**ANP32E Acidic leucine-rich nuclear phosphoprotein 32 family member E, Homo sapiens [Q9BTT0] (entries 1 to 258 of 1033)**

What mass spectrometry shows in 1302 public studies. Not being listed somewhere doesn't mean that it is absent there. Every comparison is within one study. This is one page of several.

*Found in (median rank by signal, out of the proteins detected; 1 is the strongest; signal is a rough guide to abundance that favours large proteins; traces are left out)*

OPM-2 cells; no. 89 of 8100 (1 study)
SU-DIPGXIII cells; no. 79 of 2600 (1 study)
OV81.2 cells; no. 140 of 7200 (1 study)
LP-1 cells; no. 160 of 8100 (1 study)
MDA-MB-436 cells; no. 95 of 1600 (1 study)
OMM2.5 cells; no. 150 of 3400 (1 study)
SeAx cells; no. 160 of 3500 (1 study)
B-ALL cells; no. 130 of 1800 (1 study)
jejunal enteroids; no. 280 of 6700 (1 study)
neural stem cells; no. 320 of 8400 (2 studies, 260 to 380)
ventricular zone; no. 200 of 2600 (1 study)
MM.1S cells; no. 300 of 5600 (8 studies, middle half 250 to 1200)
SK-N-BE(2)-C cells; no. 280 of 4700 (1 study)
NT2 cells; no. 320 of 6100 (2 studies, 220 to 430)
Flp-In 293 cells; no. 390 of 7700 (1 study)
143B cells; no. 320 of 4500 (1 study)
HEK293T cells (Homo sapiens with Severe acute respiratory syndrome coronavirus 2); no. 350 of 5200 (1 study)
IMR-32 cells; no. 280 of 3200 (1 study)
HMy2.C1R cells; no. 430 of 7700 (1 study)
RPMI-8226 cells; no. 340 of 4900 (3 studies, 280 to 1100)
telencephalic organoids; no. 410 of 5900 (1 study)
HD-MB03 cells; no. 350 of 4300 (2 studies, 340 to 360)
EGI-1 cells; no. 410 of 5800 (1 study)
leukemic stem/progenitor cells; no. 480 of 7800 (1 study)
Huh7 xenograft tumor (Homo sapiens with Mus musculus); no. 360 of 4400 (1 study)
kidney organoids; no. 340 of 3800 (2 studies, 280 to 410)
MV4-11 cells; no. 480 of 6700 (5 studies, 270 to 880)
neural progenitor cells; no. 440 of 5700 (5 studies, 330 to 1000)
AC16 cells (Homo sapiens with Severe acute respiratory syndrome coronavirus 2); no. 390 of 4400 (1 study)
KARPAS-45 cells; no. 340 of 3400 (1 study)
jejunal mucosa; no. 480 of 6400 (1 study)
mobilized peripheral blood CD34+ cells; no. 550 of 8300 (1 study)
teratoma; no. 360 of 3400 (1 study)
hTERT RPE-1 cells; no. 520 of 7100 (3 studies, 430 to 780)
SK-MEL-147 cells; no. 560 of 8000 (1 study)
H1944 cells; no. 320 of 2700 (1 study)
1321N1 cells; no. 650 of 11000 (1 study)
hESC-derived organoids; no. 540 of 7200 (1 study)
PL-21 cells; no. 480 of 5700 (1 study)
HUVEC-CS cells; no. 490 of 5900 (1 study)
DU145 cells; no. 510 of 6200 (2 studies, 360 to 660)
frontal lobe; no. 360 of 3000 (1 study)
BeWo b30 cells; no. 420 of 4000 (1 study)
low-density neutrophils; no. 380 of 3200 (1 study)
LPS141 cells; no. 540 of 6600 (1 study)
peripheral blood leukemia cells; no. 510 of 5600 (3 studies, 360 to 810)
LM2 cells; no. 580 of 7400 (1 study)
OSU-CLL cells; no. 200 of 840 (1 study)
Ramos cells; no. 460 of 4500 (5 studies, 250 to 620)
T cells; no. 420 of 3700 (7 studies, 130 to 1400)
lymphoma cell lines; no. 660 of 9100 (1 study)
brain organoids (Homo sapiens with Oropouche virus); no. 500 of 5200 (1 study)
MAST109 cells; no. 650 of 8700 (1 study)
activated CD4+ T cells; no. 410 of 3400 (1 study)
patient-derived glioblastoma cells; no. 450 of 4100 (1 study)
AC16 cells; no. 580 of 6500 (2 studies, 550 to 600)
pancreatic cancer cells; no. 600 of 7000 (2 studies, 290 to 910)
Jurkat cells; no. 560 of 5900 (18 studies, middle half 470 to 800)
peripheral blood leukocytes; no. 460 of 4100 (1 study)
chronic lymphocytic leukemia cells; no. 450 of 3800 (3 studies, 390 to 690)
LOUCY cells; no. 450 of 3600 (1 study)
AMO-1 cells; no. 460 of 3900 (2 studies, 150 to 780)
NALM-6 cells; no. 670 of 8100 (1 study)
HK-2 cells; no. 500 of 4600 (2 studies, 420 to 590)
OCI-AML2 cells; no. 580 of 6100 (1 study)
ALL-SIL cells; no. 430 of 3300 (1 study)
Flp-In T-REx 293 cells; no. 690 of 8300 (1 study)
A375R cells; no. 570 of 5600 (1 study)
Expi293F cells; no. 440 of 3400 (1 study)
bone marrow; no. 470 of 3800 (2 studies, 280 to 660)
CD8+ T cell clones; no. 410 of 2800 (1 study)
KCNR cells; no. 710 of 8700 (1 study)
A431 cells; no. 600 of 6200 (4 studies, 170 to 2400)
memory T cells; no. 570 of 5500 (1 study)
OCI-AML3 cells; no. 540 of 5100 (2 studies, 220 to 870)
SW1990 cells; no. 640 of 7000 (1 study)
AML cells; no. 590 of 5800 (4 studies, 460 to 1300)
HCC1937 cells; no. 490 of 4100 (1 study)
OVCAR-3 cells; no. 670 of 7300 (3 studies, 460 to 700)
SCaBER cells; no. 570 of 5400 (1 study)
MelJuSo cells; no. 560 of 5000 (2 studies, 540 to 570)
SIG-M5 cells; no. 600 of 5800 (1 study)
BLM cells; no. 700 of 7700 (1 study)
retina; no. 510 of 4100 (2 studies, 430 to 590)
SH-SY5Y cells; no. 670 of 7100 (16 studies, middle half 440 to 1600)
AML blasts; no. 570 of 5000 (1 study)
HEL92.1.7 cells; no. 620 of 5800 (1 study)
HPB-ALL cells; no. 460 of 3200 (1 study)
NIH:OVCAR-3 cells; no. 570 of 4900 (1 study)
Ishikawa cells; no. 610 of 5400 (2 studies, 300 to 910)
VL-17A cells; no. 650 of 6100 (1 study)
iPSC-derived cardiomyocyte differentiation culture; no. 550 of 4400 (1 study)
THP-1 cells (Homo sapiens with Mycobacterium marinum); no. 460 of 3100 (1 study)
SK-N-SH cells (Homo sapiens with Severe acute respiratory syndrome coronavirus 2); no. 570 of 4600 (1 study)
PeTa cells; no. 510 of 3700 (1 study)
A375 cells; no. 630 of 5600 (16 studies, middle half 500 to 1000)
HEK293 Flp-In cells; no. 770 of 8400 (1 study)
A549-ACE2 cells (Homo sapiens with Severe acute respiratory syndrome coronavirus 2); no. 640 of 5700 (3 studies, 640 to 3300)
A549-ACE2 cells; no. 640 of 5700 (3 studies, 620 to 3400)
HSB-2 cells; no. 490 of 3300 (1 study)
SK-N-BE(2) cells; no. 690 of 6600 (2 studies, 200 to 1200)
cardiac organoids; no. 620 of 5200 (2 studies, 450 to 790)
CD34+ bone marrow cells; no. 550 of 4100 (1 study)
induced regulatory T cells; no. 510 of 3500 (1 study)
ME-1 cells; no. 660 of 5800 (1 study)
HEK293T cells; no. 620 of 5100 (48 studies, middle half 420 to 870)
T-ALL cells; no. 610 of 4800 (2 studies, 480 to 730)
ML-2 cells; no. 670 of 5800 (1 study)
P12-ICHIKAWA cells; no. 510 of 3300 (1 study)
cerebral organoids; no. 650 of 5400 (9 studies, middle half 480 to 790)
DAOY cells; no. 690 of 5900 (2 studies, 550 to 830)
A549-ACE2 cells (Homo sapiens with Severe acute respiratory syndrome-related coronavirus); no. 680 of 5700 (1 study)
BEAS-2B cells; no. 640 of 5100 (2 studies, 310 to 980)
IGROV1 cells; no. 650 of 5200 (1 study)
22Rv1 cells; no. 640 of 5000 (8 studies, middle half 430 to 780)
PLB-985 cells; no. 700 of 5900 (1 study)
HEK293A cells; no. 600 of 4400 (1 study)
iPSC-derived dopaminergic neurons; no. 850 of 8800 (1 study)
Mast97 cells; no. 850 of 8700 (1 study)
LUHMES cells; no. 630 of 4700 (2 studies, 550 to 700)
KURAMOCHI cells; no. 650 of 5100 (1 study)
SUP-T1 cells; no. 480 of 2700 (2 studies, 280 to 680)
HMEC-1 cells; no. 530 of 3300 (1 study)
PNT1A cells; no. 670 of 5300 (1 study)
MOLT-16 cells; no. 530 of 3400 (1 study)
iPSC-derived cardiac cells; no. 780 of 6800 (1 study)
EOL-1 cells; no. 720 of 5900 (1 study)
NT2-D1 cells; no. 660 of 4800 (1 study)
CCRF-CEM cells; no. 570 of 3600 (1 study)
LM3 cells; no. 690 of 5300 (1 study)
CD34+ hematopoietic stem/progenitor cells; no. 800 of 7000 (1 study)
PSN1 cells; no. 910 of 8900 (1 study)
A2780 cells; no. 750 of 6100 (4 studies, 390 to 1300)
diffuse intrinsic pontine glioma cells; no. 490 of 2600 (1 study)
MKL-1 cells (Homo sapiens with Merkel cell polyomavirus); no. 610 of 3900 (1 study)
iPSC-derived podocytes; no. 560 of 3400 (1 study)
MOLM-13 cells; no. 680 of 4800 (4 studies, 140 to 1000)
sputum; no. 490 of 2600 (1 study)
KBM-7 cells; no. 840 of 7500 (1 study)
H9 embryonic stem cells; no. 660 of 4600 (1 study)
MUTZ-3 cells; no. 630 of 4200 (1 study)
colon cancer cells; no. 760 of 6100 (1 study)
HMC3 cells; no. 880 of 8100 (2 studies, 520 to 1200)
naive T cells; no. 720 of 5400 (1 study)
blood neutrophils; no. 620 of 3800 (9 studies, middle half 450 to 700)
SKM-1 cells; no. 770 of 6000 (1 study)
monocytes; no. 540 of 2900 (4 studies, 460 to 560)
H4 neuroglioma cells; no. 590 of 3500 (1 study)
Mono-Mac-6 cells; no. 780 of 6000 (1 study)
induced pluripotent stem cells; no. 840 of 7000 (20 studies, middle half 650 to 1100)
H1975 cells; no. 550 of 3000 (1 study)
pluripotent stem cell-derived neurons; no. 640 of 4100 (1 study)
prostate cancer cells; no. 920 of 8400 (2 studies, 350 to 1500)
HL-60 cells; no. 680 of 4500 (6 studies, 110 to 3000)
MOLT-4 cells; no. 760 of 5600 (2 studies, 320 to 1200)
differentiated SH-SY5Y cells; no. 370 of 1300 (1 study)
cultured cancer cells; no. 930 of 8300 (1 study)
OCI-AML5 cells; no. 790 of 5900 (1 study)
NCI-H2030 cells; no. 770 of 5600 (2 studies, 660 to 870)
monocytes (Homo sapiens with Zika virus); no. 550 of 2800 (1 study)
endometrium; no. 650 of 4000 (1 study)
white blood cells; no. 480 of 2100 (2 studies, 380 to 580)
SQ20B cells; no. 590 of 3200 (1 study)
iPSC-derived midbrain progenitor cells; no. 850 of 6700 (1 study)
JSQ-3 cells; no. 600 of 3300 (1 study)
glioma stem cells; no. 880 of 7000 (3 studies, 320 to 4300)
peripheral blood AML blasts; no. 780 of 5500 (1 study)
regulatory T cells; no. 590 of 3100 (1 study)
myocardium; no. 820 of 6000 (1 study)
HEK293 cells; no. 780 of 5400 (53 studies, middle half 500 to 1100)
LN-229 cells; no. 570 of 2900 (1 study)
bone marrow leukemic blasts; no. 490 of 2200 (1 study)
HAP1 cells; no. 890 of 7000 (12 studies, middle half 670 to 1300)
dentate gyrus; no. 740 of 4900 (1 study)
NB1 cells; no. 980 of 8300 (2 studies, 240 to 1700)
U937 cells; no. 820 of 5800 (5 studies, 170 to 1300)
Ewing sarcoma xenograft tumors (Homo sapiens with Mus musculus); no. 810 of 5600 (1 study)
Panc-1 cells; no. 800 of 5300 (7 studies, 630 to 1300)
metastatic pancreatic ductal adenocarcinoma tumor; no. 910 of 7000 (1 study)
articular chondrocytes; no. 930 of 7200 (1 study)
CD4+CCR6+ T cells; no. 780 of 5000 (1 study)
CD8+ T cells; no. 530 of 2400 (4 studies, 460 to 680)
thymus; no. 610 of 3100 (1 study)
iPSC-derived endothelial cells; no. 910 of 6700 (1 study)
intestinal epithelial cell monolayers; no. 820 of 5500 (1 study)
B cells; no. 490 of 2000 (1 study)
IMR-90 cells; no. 960 of 7500 (1 study)
NBL-S cells; no. 700 of 3900 (1 study)
jejunal enterocytes; no. 880 of 6200 (1 study)
THP-1 cells; no. 760 of 4600 (18 studies, middle half 440 to 1000)
TIG-3 cells; no. 910 of 6700 (1 study)
QBI-293 cells; no. 940 of 7000 (1 study)
NB4 cells; no. 790 of 4900 (2 studies, 570 to 1000)
CD3+ T cells; no. 630 of 3100 (1 study)
peripheral blood mononuclear cells; no. 870 of 5900 (5 studies, 240 to 3200)
CD8+ CAR-T cells; no. 900 of 6400 (1 study)
RS4;11 cells; no. 860 of 5800 (1 study)
K562 cells; no. 880 of 5900 (23 studies, middle half 450 to 1100)
vertebra; no. 870 of 5700 (1 study)
neural retina; no. 330 of 810 (1 study)
MNT-1 cells; no. 880 of 5800 (2 studies, 620 to 1100)
choroid plexus organoids; no. 920 of 6300 (1 study)
MDA-MB-415 cells; no. 740 of 4000 (1 study)
iPS cells; no. 720 of 3800 (4 studies, 620 to 1100)
OVCAR-8 cells; no. 910 of 6000 (3 studies, 640 to 2600)
UT-7 cells; no. 900 of 5900 (1 study)
LS174T cells; no. 810 of 4700 (2 studies, 620 to 1000)
double-positive cells; no. 900 of 5800 (1 study)
SET-2 cells; no. 920 of 5900 (1 study)
conventional CD4+ T cells; no. 650 of 3000 (1 study)
HT-1080 cells; no. 850 of 5000 (5 studies, 610 to 1700)
tonsil; no. 720 of 3600 (2 studies, 570 to 870)
NCI-H1568 cells; no. 1000 of 7200 (1 study)
Patu-T cells; no. 640 of 2800 (1 study)
SK-N-SH cells; no. 700 of 3300 (1 study)
D283 Med cells; no. 1200 of 9600 (1 study)
U1 cells (Homo sapiens with Human immunodeficiency virus 1); no. 980 of 6400 (1 study)
SD-1 cells; no. 920 of 5700 (1 study)
Huh1 cells; no. 940 of 5900 (2 studies, 560 to 1300)
stem cell-derived cerebral organoids; no. 920 of 5600 (1 study)
HCT116 cells; no. 880 of 5100 (34 studies, middle half 690 to 1300)
RPE1 cells; no. 840 of 4600 (3 studies, 470 to 3600)
T-REx-293 cells; no. 1000 of 7100 (2 studies)
A549 cells (Homo sapiens with Influenza B virus); no. 910 of 5300 (1 study)
NCI-H929 cells; no. 1200 of 8500 (1 study)
OV231 cells; no. 1100 of 7200 (1 study)
A549 cells (Homo sapiens with Severe acute respiratory syndrome coronavirus 2); no. 800 of 4100 (4 studies, 640 to 2500)
NLF cells; no. 750 of 3600 (1 study)
ERα-CALUX cells; no. 860 of 4700 (1 study)
JHOC-5 cells; no. 1000 of 6900 (2 studies, 820 to 1300)
pancreatic cancer cell lines; no. 750 of 3500 (1 study)
Huh-7 Lunet cells; no. 660 of 2700 (1 study)
cortical plate; no. 640 of 2600 (1 study)
ACHN cells; no. 750 of 3400 (1 study)
dental pulp stem cells; no. 840 of 4400 (1 study)
leukocytes; no. 380 of 880 (1 study)
lentoid bodies; no. 1200 of 8700 (1 study)
SCC61 cells; no. 740 of 3300 (1 study)
KG-1a cells; no. 1000 of 6000 (1 study)
CD4+ T cells; no. 930 of 5200 (4 studies, 430 to 2500)
CHLA-266 cells; no. 680 of 2700 (1 study)
SK-N-SH cells (Homo sapiens with Japanese encephalitis virus); no. 730 of 3200 (1 study)
Caki-1 cells; no. 690 of 2800 (2 studies, 580 to 800)
PEER cells; no. 760 of 3400 (1 study)
OCI cells; no. 700 of 2900 (1 study)
ES-2 cells; no. 910 of 4800 (1 study)
HFE cells; no. 540 of 1700 (1 study)
MEG-01 cells; no. 1100 of 7300 (2 studies, 940 to 1300)
SW48 cells; no. 770 of 3400 (1 study)
KG-1 cells; no. 1000 of 6000 (1 study)
induced neurons; no. 1000 of 5900 (5 studies, 140 to 2000)
low-grade serous ovarian cancer cells; no. 770 of 3400 (1 study)
naive B cells; no. 760 of 3300 (2 studies, 610 to 910)
blastocyst; no. 1000 of 5800 (1 study)
AsPC-1 cells; no. 840 of 4000 (3 studies, 400 to 860)
pancreatic stellate cells; no. 870 of 4200 (1 study)
WaGa cells (Homo sapiens with Merkel cell polyomavirus); no. 870 of 4200 (1 study)
NCI-H660 cells; no. 1300 of 9500 (1 study)